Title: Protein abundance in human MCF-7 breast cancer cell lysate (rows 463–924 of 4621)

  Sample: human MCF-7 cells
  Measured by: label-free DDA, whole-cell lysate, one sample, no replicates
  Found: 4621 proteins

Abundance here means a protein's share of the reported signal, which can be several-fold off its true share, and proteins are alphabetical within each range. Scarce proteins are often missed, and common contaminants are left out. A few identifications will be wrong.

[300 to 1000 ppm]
ALDH5A1 [P51649]; ARMT1 [Q9H993]; ARPC1B [O15143]; ATP1A1 [P05023]; ATP5PO [P48047]; CACYBP [Q9HB71]; CLIC4 [Q9Y696]; CNPY2 [Q9Y2B0]; COMT [P21964]; DARS2 [Q6PI48]; DCXR [Q7Z4W1]; DDOST [P39656]; DDX21 [Q9NR30]; DYNLL2 [Q96FJ2]; EIF4G1 [Q04637]; ELOC [Q15369]; ESYT1 [Q9BSJ8]; FKBP2 [P26885]; GCSH [P23434]; GFRA1 [P56159]; GNB2 [P62879]; GSPT1 [P15170].
HARS1 [P12081]; HIBADH [P31937]; HINT2 [Q9BX68]; HSD17B4 [P51659]; IMPDH2 [P12268]; LMAN2 [Q12907]; MARS1 [P56192]; NDUFA10 [O95299]; OAT [P04181]; OTUB1 [Q96FW1]; PAFAH1B3 [Q15102]; PCMT1 [P22061]; PDHA1 [P08559]; PFKL [P17858]; PPM1G [O15355]; PPP1CA [P62136]; PRKAR1A [P10644]; PSMB2 [P49721]; PSMC1 [P62191]; PSMC2 [P35998]; PSMD1 [Q99460]; PSMD4 [P55036].
PSME2 [Q9UL46]; PTPRF [P10586]; PYGB [P11216]; RAB1B [Q9H0U4]; RAB2A [P61019]; RALY [Q9UKM9]; RARS1 [P54136]; RBM8A [Q9Y5S9]; RMDN1 [Q96DB5]; RPL18A [Q02543]; RPL23 [P62829]; RPL23A [P62750]; RPL6 [Q02878]; RPS15 [P62841]; S100A13 [Q99584]; SEC22B [O75396]; SF1 [Q15637]; SF3B4 [Q15427]; SLIRP [Q9GZT3]; SNRPC [P09234]; SRRM2 [Q9UQ35]; ST13 [P50502].
SUCLG2 [Q96I99]; TMED10 [P49755]; TOP1 [P11387]; TUBA1C [Q9BQE3]; UBA2 [Q9UBT2]; UBE2L3 [P68036]; UGGT1 [Q9NYU2]; USP5 [P45974]; VDAC2 [P45880]; WARS1 [P23381].

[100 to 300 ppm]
ABAT [P80404]; ABCE1 [P61221]; ABHD11 [Q8NFV4]; ACAA1 [P09110]; ACAT1 [P24752]; ACAT2 [Q9BWD1]; ACIN1 [Q9UKV3]; ACOT7 [O00154]; ACP1 [P24666]; ACTBL2 [Q562R1]; ACTR1A [P61163]; ADAR [P55265]; ADH5 [P11766]; ADK [P55263]; AGR3 [Q8TD06]; AIFM1 [O95831]; AIMP1 [Q12904]; AIMP2 [Q13155]; AK2 [P54819]; AKR1A1 [P14550]; AKR1C2 [P52895]; AKR7A2 [O43488]; ALDH18A1 [P54886]; ALDH4A1 [P30038]; ALDH6A1 [Q02252]; ANP32E [Q9BTT0]; AP1B1 [Q10567]; AP2A1 [O95782]; AP2M1 [Q96CW1].
APEH [P13798]; ARCN1 [P48444]; ARL3 [P36405]; ARPC3 [O15145]; ARPC5 [O15511]; ASS1 [P00966]; ATL3 [Q6DD88]; ATP2A2 [P16615]; ATP5F1C [P36542]; ATP5MG [O75964]; ATP5PD [O75947]; ATP6V1A [P38606]; ATP6V1B2 [P21281]; BAG6 [P46379]; BCAS2 [O75934]; BCAT2 [O15382]; BCLAF1 [Q9NYF8]; BLVRA [P53004]; BTF3 [P20290]; BUB3 [O43684]; BZW1 [Q7L1Q6]; CAPNS1 [P04632]; CARHSP1 [Q9Y2V2]; CAT [P04040]; CBR1 [P16152]; CBX5 [P45973]; CCAR1 [Q8IX12]; CD9 [P21926]; CDC42 [P60953].
CDC5L [Q99459]; CDH1 [P12830]; CELF1 [Q92879]; CHD4 [Q14839]; CKMT1A [P12532]; CLIC3 [O95833]; CMBL [Q96DG6]; CNDP2 [Q96KP4]; COPA [P53621]; COPB1 [P53618]; COPB2 [P35606]; COPE [O14579]; COPG1 [Q9Y678]; CORO1A [P31146]; CORO1C [Q9ULV4]; COX4I1 [P13073]; COX5B [P10606]; COX6B1 [P14854]; COX7A2 [P14406]; CPNE3 [O75131]; CPSF7 [Q8N684]; CSDE1 [O75534]; CSE1L [P55060]; CSNK1A1 [P48729]; CSNK2A1 [P68400]; CSNK2B [P67870]; CSTF2 [P33240]; CTBP2 [P56545]; CTNNA1 [P35221].
CTTN [Q14247]; DARS1 [P14868]; DBN1 [Q16643]; DBNL [Q9UJU6]; DCAF7 [P61962]; DCTN2 [Q13561]; DCTPP1 [Q9H773]; DDAH2 [O95865]; DDT [P30046]; DDX23 [Q9BUQ8]; DDX39A [O00148]; DDX41 [Q9UJV9]; DDX42 [Q86XP3]; DDX46 [Q7L014]; DDX6 [P26196]; DECR2 [Q9NUI1]; DEK [P35659]; DHTKD1 [Q96HY7]; DLAT [P10515]; DNAJB1 [P25685]; DNAJB11 [Q9UBS4]; DNPEP [Q9ULA0]; DPYSL2 [Q16555]; DSP [P15924]; DUT [P33316]; DYNLL1 [P63167]; EDC4 [Q6P2E9]; EIF1 [P41567]; EIF2S1 [P05198].
EIF2S2 [P20042]; EIF3A [Q14152]; EIF3C [Q99613]; EIF3D [O15371]; EIF3F [O00303]; EIF3G [O75821]; EIF3I [Q13347]; EIF3L [Q9Y262]; EIF3M [Q7L2H7]; EIF4B [P23588]; EIF5 [P55010]; EIF6 [P56537]; ELOB [Q15370]; EPRS1 [P07814]; ERO1A [Q96HE7]; ESD [P10768]; ETF1 [P62495]; EWSR1 [Q01844]; FAHD1 [Q6P587]; FAM120A [Q9NZB2]; FAM83B [Q5T0W9]; FAM98B [Q52LJ0]; FARSB [Q9NSD9]; FAU [P62861]; FDPS [P14324]; FDXR [P22570]; FEN1 [P39748]; FIP1L1 [Q6UN15]; FKBP1A [P62942].
FSCN1 [Q16658]; FTSJ3 [Q8IY81]; FUBP3 [Q96I24]; GAA [P10253]; GALK1 [P51570]; GART [P22102]; GFM1 [Q96RP9]; GFPT1 [Q06210]; GGCT [O75223]; GLOD4 [Q9HC38]; GLRX3 [O76003]; GNAS [P63092]; GNB1 [P62873]; GNPNAT1 [Q96EK6]; GNS [P15586]; GRB2 [P62993]; GRHPR [Q9UBQ7]; GRPEL1 [Q9HAV7]; GSR [P00390]; GSTM3 [P21266]; GSTZ1 [O43708]; GTF2I [P78347]; H2BC11 [P06899]; HAT1 [O14929]; HDAC2 [Q92769]; HDHD5 [Q9BXW7]; HDLBP [Q00341]; HEXA [P06865]; HINT1 [P49773].
HMGB2 [P26583]; HP1BP3 [Q5SSJ5]; HSP90AB4P [Q58FF6]; IARS1 [P41252]; IARS2 [Q9NSE4]; IDE [P14735]; IDH3B [O43837]; IDI1 [Q13907]; IVD [P26440]; JPT2 [Q9H910]; KDM1A [O60341]; KIF5B [P33176]; L1RE1 [Q9UN81]; LAP3 [P28838]; LASP1 [Q14847]; LLGL2 [Q6P1M3]; LONP1 [P36776]; LSM2 [Q9Y333]; LSM8 [O95777]; LTA4H [P09960]; LUC7L2 [Q9Y383]; MACROD1 [Q9BQ69]; MAGOHB [Q96A72]; MANF [P55145]; MAP4 [P27816]; MAPRE1 [Q15691]; MAT2A [P31153]; MAVS [Q7Z434]; MCCC1 [Q96RQ3].
MCTS1 [Q9ULC4]; MESD [Q14696]; MMUT [P22033]; MRPL12 [P52815]; MSI2 [Q96DH6]; MTA2 [O94776]; MTDH [Q86UE4]; MTHFD2 [P13995]; MTPN [P58546]; MYDGF [Q969H8]; MYG1 [Q9HB07]; MYL12B [O14950]; MYO1B [O43795]; MYO6 [Q9UM54]; NAGK [Q9UJ70]; NAPA [P54920]; NARS1 [O43776]; NASP [P49321]; NAXE [Q8NCW5]; NCBP1 [Q09161]; NDUFS1 [P28331]; NEDD8 [Q15843]; NIPSNAP1 [Q9BPW8]; NIT2 [Q9NQR4]; NOP2 [P46087]; NQO1 [P15559]; NRAS [P01111]; NSF [P46459]; NSUN2 [Q08J23].
NT5C2 [P49902]; NUCB1 [Q02818]; NUDT5 [Q9UKK9]; NUP153 [P49790]; ODAD3 [A5D8V7]; PAK2 [Q13177]; PAPSS2 [O95340]; PC [P11498]; PDAP1 [Q13442]; PDCD5 [O14737]; PDCD6IP [Q8WUM4]; PDLIM1 [O00151]; PFDN2 [Q9UHV9]; PFDN4 [Q9NQP4]; PFDN5 [Q99471]; PGRMC1 [O00264]; PHB2 [Q99623]; PHGDH [O43175]; PHPT1 [Q9NRX4]; PITRM1 [Q5JRX3]; PMPCA [Q10713]; PMPCB [O75439]; POR [P16435]; PPIC [P45877]; PPP4C [P60510]; PPP6R3 [Q5H9R7]; PPT1 [P50897]; PREP [P48147]; PRKACA [P17612].
PRMT5 [O14744]; PRPF4 [O43172]; PRPF40A [O75400]; PRPS2 [P11908]; PSMB7 [Q99436]; PSMC4 [P43686]; PSMC5 [P62195]; PSMC6 [P62333]; PSMD11 [O00231]; PSMD12 [O00232]; PSMD13 [Q9UNM6]; PSMD14 [O00487]; PSMD2 [Q13200]; PSMD3 [O43242]; PSMD5 [Q16401]; PSMD6 [Q15008]; PSMD7 [P51665]; PTBP3 [O95758]; PTGES2 [Q9H7Z7]; PYCARD [Q9ULZ3]; PYCR1 [P32322]; RAB5A [P20339]; RAB5C [P51148]; RAB6A [P20340]; RAC1 [P63000]; RAE1 [P78406]; RANBP2 [P49792]; RAP1B [P61224]; RBBP4 [Q09028].
RBM14 [Q96PK6]; RBM39 [Q14498]; RCOR1 [Q9UKL0]; RNPEP [Q9H4A4]; RPA1 [P27694]; RPL13A [P40429]; RPL19 [P84098]; RPL21 [P46778]; RPL24 [P83731]; RPL28 [P46779]; RPL32 [P62910]; RPL36 [Q9Y3U8]; RPL8 [P62917]; RPN2 [P04844]; RPRD1B [Q9NQG5]; RPS11 [P62280]; RPS23 [P62266]; RPS26 [P62854]; RRBP1 [Q9P2E9]; RSL1D1 [O76021]; RTN4 [Q9NQC3]; RTRAF [Q9Y224]; SAE1 [Q9UBE0]; SAFB [Q15424]; SARNP [P82979]; SARS1 [P49591]; SCP2 [P22307]; SCRN1 [Q12765]; SEC13 [P55735].
SEPHS1 [P49903]; SEPTIN7 [Q16181]; SEPTIN8 [Q92599]; SEPTIN9 [Q9UHD8]; SF3B5 [Q9BWJ5]; SF3B6 [Q9Y3B4]; SHMT1 [P34896]; SKIC8 [Q9GZS3]; SKP1 [P63208]; SLC25A24 [Q6NUK1]; SLC25A3 [Q00325]; SLC3A2 [P08195]; SMARCC2 [Q8TAQ2]; SMC1A [Q14683]; SMS [P52788]; SMU1 [Q2TAY7]; SNRPB2 [P08579]; SNRPD1 [P62314]; SNRPF [P62306]; SPTAN1 [Q13813]; SRI [P30626]; SRM [P19623]; SRP9 [P49458]; SRRM1 [Q8IYB3]; SRRT [Q9BXP5]; SRSF10 [O75494]; SRSF11 [Q05519]; STAT1 [P42224]; STAU1 [O95793].
STRAP [Q9Y3F4]; SUB1 [P53999]; SUCLG1 [P53597]; SURF4 [O15260]; TAF15 [Q92804]; TARS1 [P26639]; TBCA [O75347]; TFG [Q92734]; THRAP3 [Q9Y2W1]; TKFC [Q3LXA3]; TMED9 [Q9BVK6]; TMOD3 [Q9NYL9]; TPD52 [P55327]; TPR [P12270]; TRA2A [Q13595]; TRIM25 [Q14258]; TSN [Q15631]; TST [Q16762]; TXNDC12 [O95881]; TXNDC17 [Q9BRA2]; UBE2I [P63279]; UBE2N [P61088]; UBE2V1 [Q13404]; UBQLN1 [Q9UMX0]; UFD1 [Q92890]; UGP2 [Q16851]; UQCRB [P14927]; UQCRC1 [P31930]; USP14 [P54578].
USP7 [Q93009]; VAPA [Q9P0L0]; VARS1 [P26640]; VBP1 [P61758]; VPS35 [Q96QK1]; WDR5 [P61964]; XPO1 [O14980]; XPOT [O43592]; YARS1 [P54577].